## Human A549-ACE2 cell proteome: SARS-CoV-2 infection versus mock infection at 24 hours

A549 lung adenocarcinoma cells engineered to express the SARS-CoV-2 receptor ACE2 were infected with SARS-CoV-2 at a multiplicity of infection of 3 or mock-infected. Whole-cell proteomes were compared 24 hours later, when viral replication is well established. Changes in host proteins can reflect altered synthesis, degradation or cleavage by viral proteases.

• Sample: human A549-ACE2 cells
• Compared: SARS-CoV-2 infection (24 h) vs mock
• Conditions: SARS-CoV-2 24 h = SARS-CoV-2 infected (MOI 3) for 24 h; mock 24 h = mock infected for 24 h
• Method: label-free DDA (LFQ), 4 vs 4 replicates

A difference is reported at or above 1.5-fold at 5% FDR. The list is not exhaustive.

Of 4881 proteins compared, 56 were higher and 131 lower in “SARS-CoV-2 24 h” than in “mock 24 h”.

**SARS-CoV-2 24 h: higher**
• TGM2 Protein-glutamine gamma-glutamyltransferase 2; 3.8×, q=0.004
• NNMT Nicotinamide N-methyltransferase; 3.2×, q=0.0001
• NBEA Neurobeachin; 2.7×, q=0.006
• SQSTM1 Sequestosome-1; 2.3×, q=2e-05
• EGFR Epidermal growth factor receptor; 2.2×, q=0.003
• LSG1 Large subunit GTPase 1 homolog; 2.2×, q=0.03
• ITGA3 Integrin alpha-3; 2.1×, q=0.003
• TRIM16 Tripartite motif-containing protein 16; 2.1×, q=0.02
• CAV1 Caveolin-1; 2×, q=0.007
• SFN 14-3-3 protein sigma; 2×, q=0.0002
• TRADD Tumor necrosis factor receptor type 1-associated DEATH domain protein; 1.9×, q=0.02
• MYOF Myoferlin; 1.9×, q=7e-05
• CD44 CD44 antigen; 1.8×, q=7e-05
• EPB41L1 Band 4.1-like protein 1; 1.8×, q=0.05
• IL18 Interleukin-18; 1.8×, q=0.003
• CSRP1 Cysteine and glycine-rich protein 1; 1.8×, q=0.0004
• EPHA2 Ephrin type-A receptor 2; 1.8×, q=0.03
• S100A4 Protein S100-A4; 1.8×, q=0.0008
• PTGR1 Prostaglandin reductase 1; 1.7×, q=9e-05
• SQOR Sulfide:quinone oxidoreductase, mitochondrial; 1.7×, q=0.01
• MGST1 Microsomal glutathione S-transferase 1; 1.7×, q=0.02
• ANXA3 Annexin A3; 1.7×, q=0.0002
• TAOK1 Serine/threonine-protein kinase TAO1; 1.7×, q=0.03
• CAVIN1 Caveolae-associated protein 1; 1.7×, q=0.003
• KRT7 Keratin, type II cytoskeletal 7; 1.7×, q=2e-05
• KYNU Kynureninase; 1.7×, q=8e-05
• LGALS3 Galectin-3; 1.7×, q=0.002
• IMUP Immortalization up-regulated protein; 1.7×, q=0.01
• TUBB3 Tubulin beta-3 chain; 1.7×, q=7e-05
• PSMD5 26S proteasome non-ATPase regulatory subunit 5; 1.6×, q=0.02
• KRT8 Keratin, type II cytoskeletal 8; 1.6×, q=2e-05
• MISP Mitotic interactor and substrate of PLK1; 1.6×, q=0.002
• NEDD4 E3 ubiquitin-protein ligase NEDD4; 1.6×, q=0.03
• MVP Major vault protein; 1.6×, q=0.0002
• KRT18 Keratin, type I cytoskeletal 18; 1.6×, q=4e-05
• EHD2 EH domain-containing protein 2; 1.6×, q=0.01
• ALDH1A1 Aldehyde dehydrogenase 1A1; 1.6×, q=2e-05
• TPM1 Tropomyosin alpha-1 chain; 1.6×, q=0.001
• BASP1 Brain acid soluble protein 1; 1.6×, q=0.0002
• TP53I3 Quinone oxidoreductase PIG3; 1.6×, q=0.02
• SCCPDH Saccharopine dehydrogenase-like oxidoreductase; 1.6×, q=0.02
• ANXA4 Annexin A4; 1.5×, q=0.0001
• PON2 Serum paraoxonase/arylesterase 2; 1.5×, q=0.005
• CA12 Carbonic anhydrase 12; 1.5×, q=0.04
• HSPA2 Heat shock-related 70 kDa protein 2; 1.5×, q=0.002
• CNN2 Calponin-2; 1.5×, q=0.03
• S100A10 Protein S100-A10; 1.5×, q=0.002
• CRIP2 Cysteine-rich protein 2; 1.5×, q=0.04

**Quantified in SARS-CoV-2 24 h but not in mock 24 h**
• N Nucleoprotein; 4/4 replicates
• S Spike glycoprotein; 4/4 replicates
• 9b ORF9b protein; 4/4 replicates
• M Membrane protein; 4/4 replicates
• rep Replicase polyprotein 1ab; 4/4 replicates
• 7a ORF7a protein; 4/4 replicates
• 3a ORF3a protein; 4/4 replicates
• 6 ORF6 protein; 4/4 replicates

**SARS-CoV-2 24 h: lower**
• RABEP1 Rab GTPase-binding effector protein 1; 20×, q=2e-05
• CHD8 Chromodomain-helicase-DNA-binding protein 8; 7.2×, q=0.0002
• MAGED1 Melanoma-associated antigen D1; 6.4×, q=0.007
• MTR Methionine synthase; 4.8×, q=0.001
• ZNF703 Zinc finger protein 703; 4.5×, q=0.0002
• PTPRF Receptor-type tyrosine-protein phosphatase F; 3.6×, q=0.002
• ZWINT Outer kinetochore KNL1 complex subunit ZWINT; 3.3×, q=0.005
• BUB1B Mitotic checkpoint serine/threonine-protein kinase BUB1 beta; 3.3×, q=0.01
• RADX RPA-related protein RADX; 3.3×, q=0.02
• SKP2 S-phase kinase-associated protein 2; 3.2×, q=0.003
• NDC80 Kinetochore protein NDC80 homolog; 3.1×, q=0.02
• APP Amyloid-beta precursor protein; 3.1×, q=0.004
• PHF8 Histone lysine demethylase PHF8; 3.1×, q=0.01
• PDCD4 Programmed cell death protein 4; 3×, q=3e-05
• BTAF1 TATA-binding protein-associated factor 172; 2.9×, q=0.004
• IRAK1 Interleukin-1 receptor-associated kinase 1; 2.9×, q=0.003
• NIPBL Nipped-B-like protein; 2.8×, q=0.04
• RNF181 E3 ubiquitin-protein ligase RNF181; 2.7×, q=0.02
• KIF22 Kinesin-like protein KIF22; 2.7×, q=0.04
• FANCD2 Fanconi anemia group D2 protein; 2.6×, q=0.007
• CASP2 Caspase-2; 2.5×, q=0.01
• SERF2 Small EDRK-rich factor 2; 2.5×, q=0.0002
• USP22 Ubiquitin carboxyl-terminal hydrolase 22; 2.5×, q=0.02
• CUEDC2 CUE domain-containing protein 2; 2.4×, q=0.005
• CEP55 Centrosomal protein of 55 kDa; 2.4×, q=0.0006
• CNOT8 CCR4-NOT transcription complex subunit 8; 2.3×, q=0.02
• GOLM1 Golgi membrane protein 1; 2.3×, q=0.003
• CKS2 Cyclin-dependent kinases regulatory subunit 2; 2.3×, q=0.01
• SOX9 Transcription factor SOX-9; 2.2×, q=0.008
• EIF4EBP1 Eukaryotic translation initiation factor 4E-binding protein 1; 2.2×, q=0.003
• HSBP1 Heat shock factor-binding protein 1; 2.2×, q=0.01
• MID1IP1 Mid1-interacting protein 1; 2.2×, q=0.01
• RAD51AP1 RAD51-associated protein 1; 2.2×, q=0.02
• DLGAP5 Disks large-associated protein 5; 2.2×, q=0.009
• TCEAL4 Transcription elongation factor A protein-like 4; 2.2×, q=0.01
• CHEK1 Serine/threonine-protein kinase Chk1; 2.1×, q=0.002
• UBL5 Ubiquitin-like protein 5; 2.1×, q=0.002
• SCD Stearoyl-CoA desaturase; 2.1×, q=9e-05
• TIMM8B Mitochondrial import inner membrane translocase subunit Tim8 B; 2.1×, q=7e-05
• TSPYL1 Testis-specific Y-encoded-like protein 1; 2.1×, q=0.02
• MORF4L1 Mortality factor 4-like protein 1; 2×, q=0.003
• PI4KA Phosphatidylinositol 4-kinase alpha; 2×, q=0.01
• ATAD2 ATPase family AAA domain-containing protein 2; 2×, q=0.007
• EIF4ENIF1 Eukaryotic translation initiation factor 4E transporter; 2×, q=0.009
• CIZ1 Cip1-interacting zinc finger protein; 2×, q=0.02
• QRICH1 Transcriptional regulator QRICH1; 2×, q=0.01
• NCAM1 Neural cell adhesion molecule 1; 2×, q=0.03
• KIF20A Kinesin-like protein KIF20A; 2×, q=0.02
• ASF1B Histone chaperone ASF1B; 2×, q=0.001
• MRFAP1 MORF4 family-associated protein 1; 2×, q=0.01
• CCDC85C Coiled-coil domain-containing protein 85C; 1.9×, q=0.01
• ZNF503 Zinc finger protein 503; 1.9×, q=0.006
• PPT1 Palmitoyl-protein thioesterase 1; 1.9×, q=0.008
• TP53BP2 Apoptosis-stimulating of p53 protein 2; 1.9×, q=0.01
• ALDH1A2 Retinal dehydrogenase 2; 1.9×, q=0.002
• CDC42EP1 Cdc42 effector protein 1; 1.9×, q=0.01
• UQCC6 Ubiquinol-cytochrome c reductase complex assembly factor 6; 1.9×, q=0.01
• TIMELESS Protein timeless homolog; 1.9×, q=0.02
• DAXX Death domain-associated protein 6; 1.9×, q=0.001
• EFNB1 Ephrin-B1; 1.9×, q=0.02
• MLF2 Myeloid leukemia factor 2; 1.9×, q=0.02
• SLIT2 Slit homolog 2 protein; 1.9×, q=0.02
• SNAPIN SNARE-associated protein Snapin; 1.9×, q=0.01
• UHRF1 E3 ubiquitin-protein ligase UHRF1; 1.9×, q=0.005
• NBDY Negative regulator of P-body association; 1.8×, q=0.01
• MAD2L2 Mitotic spindle assembly checkpoint protein MAD2B; 1.8×, q=0.03
• ORC6 Origin recognition complex subunit 6; 1.8×, q=0.003
• TTC4 Tetratricopeptide repeat protein 4; 1.8×, q=0.0002
• TXNDC15 Thioredoxin domain-containing protein 15; 1.8×, q=0.04
• SYF2 Pre-mRNA-splicing factor SYF2; 1.8×, q=0.04
• RIOK2 Serine/threonine-protein kinase RIO2; 1.8×, q=0.02
• GEMIN6 Gem-associated protein 6; 1.8×, q=0.04
• ZNHIT6 Box C/D snoRNA protein 1; 1.8×, q=0.009
• ZNF24 Zinc finger protein 24; 1.7×, q=0.008
• LDB1 LIM domain-binding protein 1; 1.7×, q=0.05
• CENPM Centromere protein M; 1.7×, q=0.04
• HLA-C HLA class I histocompatibility antigen, C alpha chain; 1.7×, q=0.002
• ROMO1 Reactive oxygen species modulator 1; 1.7×, q=0.006
• FDFT1 Squalene synthase; 1.7×, q=0.02
• RBIS Ribosomal biogenesis factor; 1.7×, q=0.01
• ZMAT2 Zinc finger matrin-type protein 2; 1.7×, q=0.01
• UBE2T Ubiquitin-conjugating enzyme E2 T; 1.7×, q=0.0009
• AMFR E3 ubiquitin-protein ligase AMFR; 1.7×, q=0.05
• MORF4L2 Mortality factor 4-like protein 2; 1.7×, q=0.004
• SDE2 Splicing regulator SDE2; 1.7×, q=0.01
• WAC WW domain-containing adapter protein with coiled-coil; 1.7×, q=0.02
• PLD3 5'-3' exonuclease PLD3; 1.7×, q=0.01
• PRCC Proline-rich protein PRCC; 1.7×, q=0.003
• ZBTB21 Zinc finger and BTB domain-containing protein 21; 1.7×, q=0.02
• IVNS1ABP Influenza virus NS1A-binding protein; 1.7×, q=0.05
• ZIC2 Zinc finger protein ZIC 2; 1.7×, q=0.05
• FBRS Probable fibrosin-1; 1.7×, q=0.02
• DMAC1 Distal membrane-arm assembly complex protein 1; 1.7×, q=0.04
• PCLAF PCNA-associated factor; 1.7×, q=0.04
• ZNF768 Zinc finger protein 768; 1.6×, q=0.05
• OTUD5 OTU domain-containing protein 5; 1.6×, q=0.01
• CHURC1 Protein Churchill; 1.6×, q=0.01
• ZFAND6 AN1-type zinc finger protein 6; 1.6×, q=0.01
• SPDL1 Protein Spindly; 1.6×, q=0.007
• ARG2 Arginase-2, mitochondrial; 1.6×, q=0.003
• ARID3B AT-rich interactive domain-containing protein 3B; 1.6×, q=0.04
• ACE2 Angiotensin-converting enzyme 2; 1.6×, q=2e-05
• EHMT2 Histone-lysine N-methyltransferase EHMT2; 1.6×, q=0.04
• SUN2 SUN domain-containing protein 2; 1.6×, q=0.05
• HMGN4 High mobility group nucleosome-binding domain-containing protein 4; 1.6×, q=0.006
• TPP1 Tripeptidyl-peptidase 1; 1.6×, q=0.003
• DSP Desmoplakin; 1.6×, q=9e-05
• CKS1B Cyclin-dependent kinases regulatory subunit 1; 1.6×, q=0.006
• PLK1 Serine/threonine-protein kinase PLK1; 1.6×, q=0.04
• PBX1 Pre-B-cell leukemia transcription factor 1; 1.6×, q=0.009
• MED14 Mediator of RNA polymerase II transcription subunit 14; 1.6×, q=0.02
• TYMS Thymidylate synthase; 1.6×, q=0.0005
• USP28 Ubiquitin carboxyl-terminal hydrolase 28; 1.6×, q=0.01
• UBE2C Ubiquitin-conjugating enzyme E2 C; 1.6×, q=0.0004
• TPX2 Targeting protein for Xklp2; 1.6×, q=0.0005
• LIPA Lysosomal acid lipase/cholesteryl ester hydrolase; 1.6×, q=0.02
• BOD1 Biorientation of chromosomes in cell division protein 1; 1.6×, q=0.008
• ATXN7L3B Ataxin-7-like protein 3B; 1.5×, q=0.01
• AMOT Angiomotin; 1.5×, q=9e-05
• MAP3K7 Mitogen-activated protein kinase kinase kinase 7; 1.5×, q=0.02
• ARHGEF2 Rho guanine nucleotide exchange factor 2; 1.5×, q=0.004
• RABL6 Rab-like protein 6; 1.5×, q=0.006
• POLR2B DNA-directed RNA polymerase II subunit RPB2; 1.5×, q=0.002
• FAR1 Fatty acyl-CoA reductase 1; 1.5×, q=0.002
• ARID4B AT-rich interactive domain-containing protein 4B; 1.5×, q=0.05
• BRD2 Bromodomain-containing protein 2; 1.5×, q=0.0002
• ATG9A Autophagy-related protein 9A; 1.5×, q=0.01
• DHX8 ATP-dependent RNA helicase DHX8; 1.5×, q=0.002
• HPGD 15-hydroxyprostaglandin dehydrogenase [NAD(+)]; 1.5×, q=0.007

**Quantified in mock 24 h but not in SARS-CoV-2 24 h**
• CENPF Centromere protein F; 4/4 replicates
• ESS2 Splicing factor ESS-2 homolog; 4/4 replicates

Proteins of mitosis and the kinetochore, such as BUB1B, NDC80, ZWINT, CEP55 and CKS2, are lower in infected cells, and CENPF was not detected there, consistent with slowed proliferation. Raised proteins include adhesion and membrane signalling proteins such as EGFR, CAV1, CD44, ITGA3 and LGALS3, along with TGM2 and NNMT. Several host proteins drop sharply, most strikingly RABEP1 (about 20-fold), CHD8 and MAGED1.